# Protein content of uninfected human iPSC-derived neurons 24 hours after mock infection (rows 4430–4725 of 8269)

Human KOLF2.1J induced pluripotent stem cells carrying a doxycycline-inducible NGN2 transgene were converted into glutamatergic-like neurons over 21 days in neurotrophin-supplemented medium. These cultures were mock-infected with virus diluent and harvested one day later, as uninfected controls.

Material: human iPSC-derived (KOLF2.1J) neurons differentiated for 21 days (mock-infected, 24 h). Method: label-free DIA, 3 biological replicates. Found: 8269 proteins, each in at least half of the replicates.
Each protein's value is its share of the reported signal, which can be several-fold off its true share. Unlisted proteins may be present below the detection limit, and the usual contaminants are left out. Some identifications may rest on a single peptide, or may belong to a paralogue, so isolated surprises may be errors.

TMED1: 13 ppm
MIEN1: 13 ppm
BRK1: 13 ppm
FXYD6: 13 ppm
DDX3Y: 13 ppm
DDX56: 13 ppm
DOP1B: 13 ppm
NOL6: 13 ppm
CPEB2: 13 ppm
GIT2: 13 ppm
NUCB1: 13 ppm
WWP1/WWP2: 13 ppm
BTN2A1: 13 ppm
LARP7: 13 ppm
FUNDC1: 13 ppm
DIP2A: 13 ppm
COX17: 13 ppm
NEK7: 13 ppm
RSRC2: 13 ppm
IMP3: 13 ppm
CACNG4: 13 ppm
PPIE: 13 ppm
SLC9A1: 13 ppm
SMCR8: 13 ppm
MTPAP: 13 ppm
MFAP1: 13 ppm
RTN4RL2: 13 ppm
MTIF3: 13 ppm
GLTP: 13 ppm
OTUD4: 13 ppm
PHF23: 13 ppm
TBC1D5: 13 ppm
NIPBL: 13 ppm
CAMK4: 13 ppm
GOLGB1: 13 ppm
ALG8: 13 ppm
COQ5: 13 ppm
MRPL53: 13 ppm
ARHGAP23: 13 ppm
AAR2: 13 ppm
EMG1: 13 ppm
TSPAN9: 13 ppm
KCTD21/KCTD1: 13 ppm
HMGN4: 13 ppm
ZNF346: 13 ppm
SLMAP: 13 ppm
USE1: 13 ppm
PCBD2: 13 ppm
ZDHHC5: 13 ppm
MSRA: 13 ppm
TMEM263: 13 ppm
DMAP1: 13 ppm
TXLNG: 13 ppm
CHUK: 13 ppm
PUM2: 13 ppm
ATP7A: 13 ppm
ZCCHC17: 13 ppm
FBXO21: 13 ppm
OLFM2: 13 ppm
RBM33: 13 ppm
HDAC4: 13 ppm
LRRC41: 13 ppm
IFT140: 13 ppm
HEATR3: 13 ppm
GREB1: 13 ppm
AKAP10: 13 ppm
ARL5A/ARL5B: 13 ppm
DDX49: 13 ppm
PALD1: 13 ppm
ZDHHC4: 13 ppm
PRSS12: 13 ppm
CDC27: 13 ppm
MAPK7: 13 ppm
SUN1: 13 ppm
MED27: 13 ppm
CFAP298: 13 ppm
SMDT1: 13 ppm
ANAPC2: 13 ppm
ARHGAP18: 13 ppm
NPEPL1: 13 ppm
EIF1AD: 13 ppm
IQGAP1: 13 ppm
GFM2: 13 ppm
TMEM147: 13 ppm
MPV17L2: 13 ppm
AKAP1: 13 ppm
CDK7: 13 ppm
SUGP1: 13 ppm
SPINT2: 13 ppm
NUP62: 13 ppm
SLC35E1: 13 ppm
RAB39A: 13 ppm
RWDD4: 13 ppm
SCN2A: 12 ppm
ARID3A: 12 ppm
GTF3C2: 12 ppm
COG1: 12 ppm
TRIOBP: 12 ppm
TRAF2: 12 ppm
TRIM24: 12 ppm
RIDA: 12 ppm
CTTNBP2: 12 ppm
TEX2: 12 ppm
FTH1: 12 ppm
SERPINB7: 12 ppm, found in 2 of 3
GUCY1A2: 12 ppm
KRR1: 12 ppm
SPPL2B: 12 ppm
SLC4A7: 12 ppm
GUF1: 12 ppm
SEMA4G: 12 ppm
COQ6: 12 ppm
MAN2B2: 12 ppm
SGPP1: 12 ppm
LARP6: 12 ppm
JAG2: 12 ppm
PPIP5K1: 12 ppm
CHCHD1: 12 ppm
LEMD3: 12 ppm
APC: 12 ppm
THBS1: 12 ppm
ACACB: 12 ppm
DNAJB12: 12 ppm
RSPRY1: 12 ppm
GDPD5: 12 ppm
SLC35B1: 12 ppm
UBE2J1: 12 ppm
YJU2: 12 ppm
GRIK3: 12 ppm
SEZ6L: 12 ppm
DNAJC3: 12 ppm
RFC3: 12 ppm
DHX16: 12 ppm
UBE2A: 12 ppm
ELAC2: 12 ppm
NFXL1: 12 ppm
CHMP2B: 12 ppm
NEK9: 12 ppm
MORF4L2: 12 ppm
LONP2: 12 ppm
ATG101: 12 ppm
PCDHB5: 12 ppm
DUS2: 12 ppm
HDAC1: 12 ppm
AACS: 12 ppm
ANKLE2: 12 ppm
MTCL2: 12 ppm
ZER1: 12 ppm
NLE1: 12 ppm
ATG16L1: 12 ppm
EIF4E3: 12 ppm
TMEM68: 12 ppm
STK38L: 12 ppm
RASSF2: 12 ppm
CEND1: 12 ppm
BPTF: 12 ppm
C11orf98: 12 ppm
PHETA1: 12 ppm
ALG3: 12 ppm
XPO6: 12 ppm
GDPGP1: 12 ppm
ACOX3: 12 ppm
VASH1: 12 ppm
TOP2A: 12 ppm
MBOAT2: 12 ppm
SCAF4: 12 ppm
FBXO3: 12 ppm
RASA2: 12 ppm
PRUNE2: 12 ppm
ARFGAP3: 12 ppm
CDK5RAP3: 12 ppm
TRPT1: 12 ppm
NCEH1: 12 ppm
MIA3: 12 ppm
AKAP8: 12 ppm
SMNDC1: 12 ppm
QRSL1: 12 ppm
MEAF6: 12 ppm
FLVCR1: 12 ppm
ASTN2: 12 ppm
PTP4A3: 12 ppm
GPT2: 12 ppm
ZC3H14: 12 ppm
DPY19L3: 12 ppm
USP19: 12 ppm
GCAT: 12 ppm
SHANK1: 12 ppm
DNAJC16: 12 ppm
CLCN5: 12 ppm
ABTB3: 12 ppm
DHRS1: 12 ppm
UBQLN2: 12 ppm
DNAJC17: 12 ppm
PDZD11: 12 ppm
TBL1X/TBL1Y/TBL1XR1: 12 ppm
DDX54: 12 ppm
PSMG3: 12 ppm
GALT: 12 ppm
NAA20: 12 ppm
N4BP1: 12 ppm
WDR43: 12 ppm
HK2: 12 ppm
TBC1D23: 12 ppm
RRM2B: 12 ppm
COX15: 12 ppm
UBR2: 12 ppm
ZC3HAV1L: 12 ppm
MLF2: 12 ppm
YES1: 12 ppm
NKRF: 12 ppm
DDX52: 12 ppm
MAD1L1: 12 ppm
ARL5B: 12 ppm
RPUSD3: 12 ppm
ELAPOR1: 12 ppm
IRF2BP1: 12 ppm
TPST1: 12 ppm
PPP1R1C: 12 ppm
EXOSC7: 12 ppm
TMEM222: 12 ppm
MTMR14: 12 ppm
MON1A: 12 ppm
DAG1: 12 ppm
WDR3: 12 ppm
SLC39A7: 12 ppm
LAMB1: 12 ppm
BTBD8: 12 ppm
UTP20: 12 ppm
NCKIPSD: 12 ppm
ENDOG: 12 ppm
MGAT2: 12 ppm
AHCTF1: 12 ppm
KIT: 12 ppm
LYST: 12 ppm
GNPDA2: 12 ppm
METTL17: 11 ppm
SLC35E2B: 11 ppm
PATZ1: 11 ppm
DMWD: 11 ppm
ADCY6: 11 ppm
MANBA: 11 ppm
QSOX2: 11 ppm
CNTN4: 11 ppm
KLHL26: 11 ppm
CTSZ: 11 ppm
TMEM181: 11 ppm
TSPYL4: 11 ppm
PCP4: 11 ppm
SLC6A6: 11 ppm
POLR1B: 11 ppm
AMIGO1: 11 ppm
WASF2: 11 ppm
RPP30: 11 ppm
KCNH2/KCNH6: 11 ppm
NSD2: 11 ppm
HMBS: 11 ppm
TUBGCP4: 11 ppm
SRCAP: 11 ppm
EXTL3: 11 ppm
STAM2: 11 ppm
PATL1: 11 ppm
TRMT11: 11 ppm
USP34: 11 ppm
LHFPL6: 11 ppm
BCL2L1: 11 ppm
ANAPC5: 11 ppm
CCNK: 11 ppm
FBXW11: 11 ppm
NUP58: 11 ppm
CIAO2A: 11 ppm
MKRN2: 11 ppm
POLR1G: 11 ppm
POLG2: 11 ppm
MMAA: 11 ppm
DECR1: 11 ppm
MAP4K3: 11 ppm
SMUG1: 11 ppm
UPRT: 11 ppm
AKTIP: 11 ppm
POGLUT2: 11 ppm
MAN1B1: 11 ppm
DDX41: 11 ppm
PARL: 11 ppm
NDUFAF1: 11 ppm
PEDS1: 11 ppm
GPN1: 11 ppm
GAB2: 11 ppm
NKAIN1: 11 ppm
PEX14: 11 ppm
DNAJC30: 11 ppm
PCTP: 11 ppm
SARAF: 11 ppm
CBX8: 11 ppm
CYB561: 11 ppm
FAM171A1: 11 ppm
GPCPD1: 11 ppm